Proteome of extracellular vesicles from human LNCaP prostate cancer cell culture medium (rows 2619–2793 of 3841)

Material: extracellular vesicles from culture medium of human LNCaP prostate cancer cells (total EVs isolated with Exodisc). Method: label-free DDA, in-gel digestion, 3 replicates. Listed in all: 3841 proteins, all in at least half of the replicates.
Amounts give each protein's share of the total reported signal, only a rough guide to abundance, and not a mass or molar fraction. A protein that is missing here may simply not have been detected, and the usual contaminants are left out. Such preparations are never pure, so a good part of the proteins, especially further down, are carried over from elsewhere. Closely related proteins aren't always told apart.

* CLP1; 9.3 ppm, known location: nucleus
* POP1; 9.3 ppm, known location: nucleus and nucleolus
* SPINT2; 9.3 ppm, known location: cell membrane and cytoplasm
* TRMU; 9.3 ppm, known location: mitochondrion
* CIRBP; 9.3 ppm, detected in 2 of 3, known location: nucleus and nucleoplasm
* PRP4K; 9.3 ppm, known location: nucleus and chromosome
* UBXN4; 9.2 ppm, known location: endoplasmic reticulum and nucleus
* GAK; 9.2 ppm, known location: cytoplasm and perinuclear region
* RAB6D; 9.2 ppm
* GCC2; 9.2 ppm, known location: cytoplasm and Golgi
* PPFIA1; 9.2 ppm, known location: cytoplasm and cell cortex
* EPN1; 9.1 ppm, known location: cytoplasm and cell membrane
* MPG; 9.1 ppm, known location: cytoplasm and mitochondrion
* SCAF4; 9.1 ppm, known location: nucleus
* ANKMY2; 9.1 ppm, detected in 2 of 3, known location: cell projection and cilium
* DNAJC5; 9.1 ppm, known location: cytoplasm and cytosol
* GALK2; 9.1 ppm
* SLC39A14; 9.1 ppm, known location: cell membrane and apical cell membrane
* DDX20; 9.1 ppm, known location: cytoplasm and nucleus
* PITHD1; 9.1 ppm, known location: cytoplasm
* EIF2AK2; 9 ppm, known location: cytoplasm and nucleus
* TSFM; 9 ppm, known location: mitochondrion
* TRAPPC3; 9 ppm, known location: Golgi and endoplasmic reticulum
* WBP2; 9 ppm, known location: cytoplasm and nucleus
* CD44; 9 ppm, known location: cell membrane and cell projection
* LIG3; 9 ppm, known location: mitochondrion and nucleus
* PCYT1A; 8.9 ppm, known location: cytoplasm and cytosol
* EPS8L2; 8.9 ppm, known location: cytoplasm and cell projection
* NTMT1; 8.9 ppm, known location: nucleus
* ATG4B; 8.9 ppm, known location: cytoplasm and cytosol
* MRPL15; 8.9 ppm, known location: mitochondrion
* PLIN3; 8.9 ppm, known location: lipid droplet and endosome membrane
* ACP2; 8.9 ppm, known location: lysosome
* NLRP2; 8.9 ppm, known location: cytoplasm
* TSPAN1; 8.9 ppm, known location: cell membrane and lysosome
* SPTLC2; 8.9 ppm, known location: endoplasmic reticulum
* GOLM1; 8.8 ppm, known location: Golgi
* PPIC; 8.8 ppm, known location: cytoplasm
* CHERP; 8.8 ppm, known location: cytoplasm and perinuclear region
* SCO2; 8.8 ppm, known location: mitochondrion
* GCLC; 8.8 ppm
* GNAI3; 8.8 ppm, known location: cytoplasm and cell membrane
* RELCH; 8.8 ppm, known location: recycling endosome and Golgi
* SARG; 8.8 ppm, known location: cytoplasm
* PNPLA6; 8.8 ppm, known location: endoplasmic reticulum
* NUDCD2; 8.8 ppm, known location: chromosome and centromere
* UBE2G1; 8.7 ppm
* CYRIB; 8.7 ppm, known location: membrane and mitochondrion
* TIMM21; 8.7 ppm, known location: mitochondrion
* RAP2C; 8.7 ppm, known location: cytoplasm and recycling endosome membrane
* FSTL1; 8.7 ppm, known location: secreted
* SRGAP2; 8.7 ppm, known location: cell membrane and cell projection
* MBTPS1; 8.7 ppm, known location: endoplasmic reticulum and Golgi
* SDHB; 8.6 ppm, known location: mitochondrion
* DOCK5; 8.6 ppm, known location: cytoplasm and cell membrane
* ABCD3; 8.6 ppm, known location: peroxisome
* NVL; 8.6 ppm, known location: nucleus and nucleoplasm
* GOPC; 8.6 ppm, known location: cytoplasm and Golgi
* SRSF9; 8.6 ppm, known location: nucleus
* MRPL44; 8.6 ppm, known location: mitochondrion
* SMARCD2; 8.6 ppm, detected in 2 of 3, known location: nucleus
* ARMC1; 8.5 ppm, known location: cytoplasm and mitochondrion
* GTF3C2; 8.5 ppm, known location: nucleus
* NUP88; 8.5 ppm, known location: nucleus and nuclear pore complex
* POLR3A; 8.5 ppm, known location: nucleus and cytoplasm
* RMND5A; 8.5 ppm, known location: nucleus and nucleoplasm
* ILKAP; 8.5 ppm, known location: cytoplasm
* POF1B; 8.5 ppm, known location: cell junction and tight junction
* THNSL1; 8.5 ppm
* SERBP1; 8.5 ppm, known location: cytoplasm and nucleus
* GMFB; 8.5 ppm
* MPO; 8.5 ppm, known location: lysosome
* ARHGAP35; 8.4 ppm, known location: cytoplasm and cytoskeleton
* SLC27A4; 8.4 ppm, known location: endoplasmic reticulum
* PGRMC1; 8.4 ppm, known location: microsome membrane and smooth endoplasmic reticulum membrane
* KCTD5; 8.4 ppm, detected in 2 of 3, known location: cytoplasm and cytosol
* PPIL1; 8.4 ppm, known location: nucleus
* PYM1; 8.4 ppm, known location: cytoplasm and nucleus
* GDPGP1; 8.3 ppm, known location: cytoplasm
* DOCK4; 8.3 ppm, known location: cell membrane and cell projection
* NOL6; 8.3 ppm, known location: nucleus and nucleolus
* METTL13; 8.3 ppm, known location: cytoplasm and nucleus
* USP28; 8.3 ppm, known location: nucleus and nucleoplasm
* MTHFS; 8.3 ppm, detected in 2 of 3, known location: cytoplasm
* RASA1; 8.2 ppm, known location: cytoplasm
* RAI14; 8.2 ppm, known location: cytoplasm and cytoskeleton
* LAGE3; 8.2 ppm, known location: cytoplasm and nucleus
* PLPP3; 8.2 ppm, known location: cell membrane and basolateral cell membrane
* STT3B; 8.2 ppm, known location: endoplasmic reticulum
* DDR1; 8.2 ppm, known location: cell membrane and secreted
* KRR1; 8.2 ppm, known location: nucleus and nucleolus
* TOR1AIP2; 8.2 ppm, known location: endoplasmic reticulum and nucleus
* USP34; 8.2 ppm, detected in 2 of 3
* NT5C3B; 8.2 ppm, known location: cytoplasm
* NUP160; 8.2 ppm, known location: nucleus and nuclear pore complex
* PCID2; 8.1 ppm, known location: cytoplasm and nucleus
* ARAP1; 8.1 ppm, known location: cytoplasm and Golgi
* ITSN1; 8.1 ppm, known location: endomembrane system and synapse
* VPS52; 8.1 ppm, known location: Golgi and endosome membrane
* CSTF2; 8.1 ppm, known location: nucleus
* CASP3; 8.1 ppm, detected in 2 of 3, known location: cytoplasm
* VPS11; 8 ppm, known location: endosome and late endosome membrane
* CASTOR1; 8 ppm, known location: cytoplasm and cytosol
* TPT1; 8 ppm, known location: cytoplasm
* PDCL3; 8 ppm, known location: cytoplasm and perinuclear region
* EMC2; 8 ppm, known location: endoplasmic reticulum
* ARHGAP29; 8 ppm, detected in 2 of 3
* MAP2K2; 8 ppm, detected in 2 of 3, known location: cytoplasm and membrane
* DENR; 8 ppm, known location: cytoplasm
* EBP; 8 ppm, detected in 2 of 3, known location: endoplasmic reticulum and nucleus
* USP48; 8 ppm, known location: cytoplasm and nucleus
* RAB22A; 8 ppm, known location: endosome membrane and cell membrane
* RHOC; 8 ppm, known location: cell membrane and cleavage furrow
* NHP2; 7.9 ppm, known location: nucleus and nucleolus
* MAP2K3; 7.9 ppm
* UBR1; 7.9 ppm, known location: cytoplasm and cytosol
* VPS37C; 7.9 ppm, known location: late endosome membrane
* PXK; 7.9 ppm, known location: cytoplasm and cell membrane
* RRAGA; 7.9 ppm, detected in 2 of 3, known location: cytoplasm and nucleus
* SARNP; 7.9 ppm, known location: nucleus
* INF2; 7.9 ppm, known location: cytoplasm and perinuclear region
* GNA13; 7.9 ppm, known location: cell membrane and melanosome
* CDKN2AIP; 7.9 ppm, known location: nucleus and nucleoplasm
* MSMP; 7.9 ppm, known location: secreted
* PFKFB4; 7.9 ppm
* DCAF7; 7.8 ppm, known location: cytoplasm and nucleus
* SMAP1; 7.8 ppm, known location: cell membrane
* SUMO2; 7.8 ppm, known location: nucleus and pml body
* ACP6; 7.8 ppm, known location: mitochondrion
* THEM6; 7.8 ppm, known location: secreted
* DNAJC16; 7.8 ppm, known location: endoplasmic reticulum
* MAD2L1; 7.8 ppm, known location: nucleus and chromosome
* COG5; 7.8 ppm, known location: cytoplasm and cytosol
* TBC1D24; 7.8 ppm, known location: cell membrane and cytoplasm
* HOMER1; 7.8 ppm, known location: cytoplasm and postsynaptic density
* ARFGAP3; 7.8 ppm, known location: cytoplasm and Golgi
* MOCOS; 7.8 ppm, detected in 2 of 3
* CRK; 7.7 ppm, detected in 2 of 3, known location: cytoplasm and cell membrane
* RANBP6; 7.7 ppm, detected in 2 of 3, known location: cytoplasm and nucleus
* CLPP; 7.7 ppm, known location: mitochondrion
* CLASP2; 7.7 ppm, known location: cytoplasm and cytoskeleton
* ARAF; 7.7 ppm
* ANKRD28; 7.7 ppm, known location: nucleus and nucleoplasm
* AGAP3; 7.7 ppm, known location: cytoplasm
* LARP4B; 7.6 ppm, known location: cytoplasm and cytosol
* NOP9; 7.6 ppm, detected in 2 of 3
* ADI1; 7.6 ppm, known location: cytoplasm and nucleus
* FKBP11; 7.6 ppm, detected in 2 of 3, known location: membrane
* FOXRED2; 7.6 ppm, known location: endoplasmic reticulum
* KDELR1; 7.6 ppm, known location: Golgi and cytoplasmic vesicle
* HPCAL1; 7.6 ppm, known location: membrane
* TMF1; 7.6 ppm, known location: cytoplasm and nucleus
* SREK1; 7.6 ppm, known location: nucleus
* GRIPAP1; 7.6 ppm, known location: early endosome membrane and recycling endosome membrane
* PPP6R2; 7.6 ppm, known location: cytoplasm
* STMN1; 7.6 ppm, known location: cytoplasm and cytoskeleton
* ENPP2; 7.6 ppm, known location: secreted
* NID1; 7.6 ppm, known location: secreted and extracellular space
* BNIP1; 7.5 ppm, known location: endoplasmic reticulum and mitochondrion
* SULT1A1; 7.5 ppm, known location: cytoplasm
* DHRS13; 7.5 ppm, known location: secreted
* FKBP15; 7.5 ppm, known location: cytoplasm and cell projection
* RNASEH2A; 7.5 ppm, known location: nucleus
* GAPVD1; 7.5 ppm, known location: membrane and endosome
* RBM15B; 7.5 ppm, known location: nucleus and nucleoplasm
* NCAPG; 7.5 ppm, known location: nucleus and cytoplasm
* GALNT6; 7.5 ppm, known location: Golgi
* POFUT1; 7.5 ppm, known location: endoplasmic reticulum
* MPRIP; 7.5 ppm, known location: cytoplasm and cytoskeleton
* PON2; 7.4 ppm, known location: membrane
* DDX31; 7.4 ppm, known location: nucleus and nucleolus
* FAM162A; 7.4 ppm, known location: mitochondrion
* MTARC1; 7.4 ppm, known location: mitochondrion and membrane
* WDR5; 7.4 ppm, known location: nucleus
* SEL1L; 7.4 ppm, detected in 2 of 3, known location: endoplasmic reticulum